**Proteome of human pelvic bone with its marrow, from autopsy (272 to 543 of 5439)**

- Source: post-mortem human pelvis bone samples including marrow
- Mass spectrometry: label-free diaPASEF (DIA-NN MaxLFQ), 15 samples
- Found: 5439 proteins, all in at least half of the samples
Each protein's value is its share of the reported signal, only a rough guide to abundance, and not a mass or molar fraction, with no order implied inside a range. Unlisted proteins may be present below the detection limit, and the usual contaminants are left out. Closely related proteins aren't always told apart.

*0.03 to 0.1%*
- A1BG, Alpha-1B-glycoprotein
- ABCB6, ATP-binding cassette sub-family B member 6
- ACADVL, Very long-chain specific acyl-CoA dehydrogenase, mitochondrial
- ACAT1, Acetyl-CoA acetyltransferase, mitochondrial
- ACP1, Low molecular weight phosphotyrosine protein phosphatase
- ACTR2, Actin-related protein 2
- AHSG, Alpha-2-HS-glycoprotein
- AK1, Adenylate kinase isoenzyme 1
- AK2, Adenylate kinase 2, mitochondrial
- AKR1C3, Aldo-keto reductase family 1 member C3
- ALAD, Delta-aminolevulinic acid dehydratase
- ALDH1A1, Aldehyde dehydrogenase 1A1
- ALDH2, Aldehyde dehydrogenase, mitochondrial
- ALOX5AP, Arachidonate 5-lipoxygenase-activating protein
- ANP32A, Acidic leucine-rich nuclear phosphoprotein 32 family member A
- ANXA7, Annexin A7
- AP2M1, AP-2 complex subunit mu
- APEH, Acylamino-acid-releasing enzyme
- APMAP, Adipocyte plasma membrane-associated protein
- APOB, Apolipoprotein B-100
- APOD, Apolipoprotein D
- APRT, Adenine phosphoribosyltransferase
- ARF3/ARF1, ADP-ribosylation factor 3
- ARF5, ADP-ribosylation factor 5
- ARHGDIA, Rho GDP-dissociation inhibitor 1
- ARL8A/ARL8B, ADP-ribosylation factor-like protein 8A
- ARPC1B, Actin-related protein 2/3 complex subunit 1B
- ARPC4, Actin-related protein 2/3 complex subunit 4
- ARPC5, Actin-related protein 2/3 complex subunit 5
- ASAH1, Acid ceramidase
- ATP5F1C, ATP synthase F(1) complex subunit gamma, mitochondrial
- ATP5PB, ATP synthase peripheral stalk subunit b, mitochondrial
- ATP6V1A, V-type proton ATPase catalytic subunit A
- B2M, Beta-2-microglobulin
- BANF1, Barrier-to-autointegration factor
- BPGM, Bisphosphoglycerate mutase
- C4A/C4B, Complement C4-A
- CAPN1, Calpain-1 catalytic subunit
- CAPNS1, Calpain small subunit 1
- CAPZB, F-actin-capping protein subunit beta
- CCT3, T-complex protein 1 subunit gamma
- CCT4, T-complex protein 1 subunit delta
- CCT5, T-complex protein 1 subunit epsilon
- CCT6A, T-complex protein 1 subunit zeta
- CCT7, T-complex protein 1 subunit eta
- CD163, Scavenger receptor cysteine-rich type 1 protein M130
- CD36, Platelet glycoprotein 4
- CD59, CD59 glycoprotein
- CDC42, Cell division control protein 42 homolog
- CEACAM8, Cell adhesion molecule CEACAM8
- CLTCL1/CLTC, Clathrin heavy chain 2
- COL1A2, Collagen alpha-2(I) chain
- COL6A2, Collagen alpha-2(VI) chain
- COL6A3, Collagen alpha-3(VI) chain
- COTL1, Coactosin-like protein
- COX4I1, Cytochrome c oxidase subunit 4 isoform 1, mitochondrial
- CP, Ceruloplasmin
- CPOX, Oxygen-dependent coproporphyrinogen-III oxidase, mitochondrial
- CS, Citrate synthase, mitochondrial
- CSTB, Cystatin-B
- CTSB, Cathepsin B
- CTSC, Dipeptidyl peptidase 1
- CTSZ, Cathepsin Z
- CYB5R3, NADH-cytochrome b5 reductase 3
- CYC1, Cytochrome c1, heme protein, mitochondrial
- DDOST, Dolichyl-diphosphooligosaccharide--protein glycosyltransferase 48 kDa subunit
- DHRS7, Dehydrogenase/reductase SDR family member 7
- DIAPH1, Protein diaphanous homolog 1
- DUT, Deoxyuridine 5'-triphosphate nucleotidohydrolase, mitochondrial
- ECH1, Delta(3,5)-Delta(2,4)-dienoyl-CoA isomerase, mitochondrial
- EEA1, Early endosome antigen 1
- EHD1, EH domain-containing protein 1
- EIF3A, Eukaryotic translation initiation factor 3 subunit A
- EIF3D, Eukaryotic translation initiation factor 3 subunit D
- EIF4A1, Eukaryotic initiation factor 4A-I
- EML6, Echinoderm microtubule-associated protein-like 6
- ERP44, Endoplasmic reticulum resident protein 44
- FBN1, Fibrillin-1
- FCGRT, IgG receptor FcRn large subunit p51
- FCN1, Ficolin-1
- FERMT3, Fermitin family homolog 3
- FKBP2, Peptidyl-prolyl cis-trans isomerase FKBP2
- FLNC, Filamin-C
- FN1, Fibronectin
- FNIP2, Folliculin-interacting protein 2
- GATD1, Glutamine amidotransferase-like class 1 domain-containing protein 1
- GC, Vitamin D-binding protein
- GDI2, Rab GDP dissociation inhibitor beta
- GGH, Gamma-glutamyl hydrolase
- GLO1, Lactoylglutathione lyase
- GLUD1, Glutamate dehydrogenase 1, mitochondrial
- GNB1, Guanine nucleotide-binding protein G(I)/G(S)/G(T) subunit beta-1
- GOT2, Aspartate aminotransferase, mitochondrial
- GPD1, Glycerol-3-phosphate dehydrogenase [NAD(+)], cytoplasmic
- GSR, Glutathione reductase, mitochondrial
- GSTP1, Glutathione S-transferase P
- GUSB, Beta-glucuronidase
- H1-10, Histone H1.10
- HADH, Hydroxyacyl-coenzyme A dehydrogenase, mitochondrial
- HADHA, Trifunctional enzyme subunit alpha, mitochondrial
- HAGH, Hydroxyacylglutathione hydrolase, mitochondrial
- HBE1, Hemoglobin subunit epsilon
- HEBP1, Heme-binding protein 1
- HINT1, Adenosine 5'-monophosphoramidase HINT1
- HJURP, Holliday junction recognition protein
- HMBS, Porphobilinogen deaminase
- HNRNPA3, Heterogeneous nuclear ribonucleoprotein A3
- HNRNPAB, Heterogeneous nuclear ribonucleoprotein A/B
- HNRNPC, Heterogeneous nuclear ribonucleoproteins C1/C2
- HNRNPD, Heterogeneous nuclear ribonucleoprotein D0
- HNRNPM, Heterogeneous nuclear ribonucleoprotein M
- HNRNPR, Heterogeneous nuclear ribonucleoprotein R
- HPRT1, Hypoxanthine-guanine phosphoribosyltransferase
- HSPA9, Stress-70 protein, mitochondrial
- HYOU1, Hypoxia up-regulated protein 1
- IDH1, Isocitrate dehydrogenase [NADP] cytoplasmic
- IGHM, Immunoglobulin heavy constant mu
- IGLC3, Immunoglobulin lambda constant 3
- IMPDH2, Inosine-5'-monophosphate dehydrogenase 2
- ITGB5, Integrin beta-5
- KIDINS220, Kinase D-interacting substrate of 220 kDa
- LAMP1, Lysosome-associated membrane glycoprotein 1
- LAP3, Cytosol aminopeptidase
- LBR, Delta(14)-sterol reductase LBR
- LMAN2, Vesicular integral-membrane protein VIP36
- LMNB1, Lamin-B1
- LMNB2, Lamin-B2
- LTA4H, Leukotriene A-4 hydrolase
- MAN2B1, Lysosomal alpha-mannosidase
- MCM2, DNA replication licensing factor MCM2
- MCM3, DNA replication licensing factor MCM3
- MCM5, DNA replication licensing factor MCM5
- MDH2, Malate dehydrogenase, mitochondrial
- ME2, NAD-dependent malic enzyme, mitochondrial
- MED23, Mediator of RNA polymerase II transcription subunit 23
- MEPE, Matrix extracellular phosphoglycoprotein
- METTL15, 12S rRNA N(4)-cytidine methyltransferase METTL15
- MIF, Macrophage migration inhibitory factor
- MMP8, Neutrophil collagenase
- MTHFD1, C-1-tetrahydrofolate synthase, cytoplasmic
- MYH14, Myosin-14
- MYL12B/MYL12A, Myosin regulatory light chain 12B
- MZB1, Marginal zone B- and B1-cell-specific protein
- NSFL1C, NSFL1 cofactor p47
- NUDT21, Cleavage and polyadenylation specificity factor subunit 5
- NUTF2, Nuclear transport factor 2
- OAT, Ornithine aminotransferase, mitochondrial
- ORM2, Alpha-1-acid glycoprotein 2
- PA2G4, Proliferation-associated protein 2G4
- PABPC1/PABPC3, Polyadenylate-binding protein 1
- PAFAH1B1, Platelet-activating factor acetylhydrolase IB subunit beta
- PCBP1, Poly(rC)-binding protein 1
- PCNA, Proliferating cell nuclear antigen
- PDCD6, Programmed cell death protein 6
- PDCD6IP, Programmed cell death 6-interacting protein
- PDIA4, Protein disulfide-isomerase A4
- PEBP1, Phosphatidylethanolamine-binding protein 1
- PGAM1, Phosphoglycerate mutase 1
- PHB1, Prohibitin 1
- PHB2, Prohibitin-2
- PRKCSH, Glucosidase 2 subunit beta
- PRPF40A, Pre-mRNA-processing factor 40 homolog A
- PRPS1, Ribose-phosphate pyrophosphokinase 1
- PSAP, Prosaposin
- PSMA3, Proteasome subunit alpha type-3
- PSMA4, Proteasome subunit alpha type-4
- PSMA5, Proteasome subunit alpha type-5
- PSMA6, Proteasome subunit alpha type-6
- PSMB1, Proteasome subunit beta type-1
- PSMB2, Proteasome subunit beta type-2
- PSME2, Proteasome activator complex subunit 2
- PTGES3, Prostaglandin E synthase 3
- PTPN6, Tyrosine-protein phosphatase non-receptor type 6
- PYGL, Glycogen phosphorylase, liver form
- RAB11B, Ras-related protein Rab-11B
- RAB27A, Ras-related protein Rab-27A
- RAB28, Ras-related protein Rab-28
- RAB35, Ras-related protein Rab-35
- RABL3, Rab-like protein 3
- RHOG, Rho-related GTP-binding protein RhoG
- RNF112, RING finger protein 112
- RNH1, Ribonuclease inhibitor
- RPL10, Large ribosomal subunit protein uL16
- RPL11, Large ribosomal subunit protein uL5
- RPL12, Large ribosomal subunit protein uL11
- RPL13, Large ribosomal subunit protein eL13
- RPL17, Large ribosomal subunit protein uL22
- RPL18, Large ribosomal subunit protein eL18
- RPL18A, Large ribosomal subunit protein eL20
- RPL19, Large ribosomal subunit protein eL19
- RPL21, Large ribosomal subunit protein eL21
- RPL23A, Large ribosomal subunit protein uL23
- RPL24, Large ribosomal subunit protein eL24
- RPL26/RPL26L1, Large ribosomal subunit protein uL24
- RPL27A, Large ribosomal subunit protein uL15
- RPL3, Large ribosomal subunit protein uL3
- RPL30, Large ribosomal subunit protein eL30
- RPL35, Large ribosomal subunit protein uL29
- RPL35A, Large ribosomal subunit protein eL33
- RPL36A/RPL36AL, Large ribosomal subunit protein eL42
- RPL5, Large ribosomal subunit protein uL18
- RPL7A, Large ribosomal subunit protein eL8
- RPLP0, Large ribosomal subunit protein uL10
- RPLP2, Large ribosomal subunit protein P2
- RPN2, Dolichyl-diphosphooligosaccharide--protein glycosyltransferase subunit 2
- RPS10, Small ribosomal subunit protein eS10
- RPS11, Small ribosomal subunit protein uS17
- RPS12, Small ribosomal subunit protein eS12
- RPS16, Small ribosomal subunit protein uS9
- RPS19, Small ribosomal subunit protein eS19
- RPS21, Small ribosomal subunit protein eS21
- RPS25, Small ribosomal subunit protein eS25
- RPS27/RPS27L, Small ribosomal subunit protein eS27
- RPS3, Small ribosomal subunit protein uS3
- RPS5, Small ribosomal subunit protein uS7
- RPS6, Small ribosomal subunit protein eS6
- S100A11, Protein S100-A11
- SAMHD1, Deoxynucleoside triphosphate triphosphohydrolase SAMHD1
- SEC11A, Signal peptidase complex catalytic subunit SEC11A
- SERPINB6, Serpin B6
- SERPINC1, Antithrombin-III
- SERPING1, Plasma protease C1 inhibitor
- SET, Protein SET
- SFPQ, Splicing factor, proline- and glutamine-rich
- SH3BGRL, Adapter SH3BGRL
- SMC1A, Structural maintenance of chromosomes protein 1A
- SND1, Staphylococcal nuclease domain-containing protein 1
- SNRPD3, Small nuclear ribonucleoprotein Sm D3
- SNX3, Sorting nexin-3
- SOD2, Superoxide dismutase [Mn], mitochondrial
- SPCS2, Signal peptidase complex subunit 2
- SPTAN1, Spectrin alpha chain, non-erythrocytic 1
- SPTBN1, Spectrin beta chain, non-erythrocytic 1
- SRI, Sorcin
- SRSF2, Serine/arginine-rich splicing factor 2
- SRSF7, Serine/arginine-rich splicing factor 7
- SSR1, Translocon-associated protein subunit alpha
- SSR4, Translocon-associated protein subunit delta
- STIP1, Stress-induced-phosphoprotein 1
- SUB1, Activated RNA polymerase II transcriptional coactivator p15
- TCEAL9, Transcription elongation factor A protein-like 9
- TMED9, Transmembrane emp24 domain-containing protein 9
- TMX1, Thioredoxin-related transmembrane protein 1
- TPM1, Tropomyosin alpha-1 chain
- TPM4, Tropomyosin alpha-4 chain
- TPP1, Tripeptidyl-peptidase 1
- TRIM69, E3 ubiquitin-protein ligase TRIM69
- TSPO, Translocator protein
- TTR, Transthyretin
- TUBAL3/TUBA4A/TUBA8, Tubulin alpha chain-like 3
- TUT7, Terminal uridylyltransferase 7
- TXNL1, Thioredoxin-like protein 1
- UBE2I, SUMO-conjugating enzyme UBC9
- UGGT1, UDP-glucose:glycoprotein glucosyltransferase 1
- UQCRC1, Cytochrome b-c1 complex subunit 1, mitochondrial
- UQCRQ, Cytochrome b-c1 complex subunit 8
- UROD, Uroporphyrinogen decarboxylase
- VAT1, Synaptic vesicle membrane protein VAT-1 homolog
- VCL, Vinculin
- VDAC2, Non-selective voltage-gated ion channel VDAC2
- VPS35, Vacuolar protein sorting-associated protein 35
- XIRP1, Xin actin-binding repeat-containing protein 1
- XRCC5, X-ray repair cross-complementing protein 5
- YWHAG, 14-3-3 protein gamma

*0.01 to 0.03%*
- ATIC, Bifunctional purine biosynthesis protein ATIC
- DHX9, ATP-dependent RNA helicase A
- LRG1, Leucine-rich alpha-2-glycoprotein
- PARK7, Parkinson disease protein 7
- RPL23, Large ribosomal subunit protein uL14
- SLC25A3, Solute carrier family 25 member 3
- SNRPGP15/SNRPG, Putative small nuclear ribonucleoprotein G-like protein 15
- STEAP3, Metalloreductase STEAP3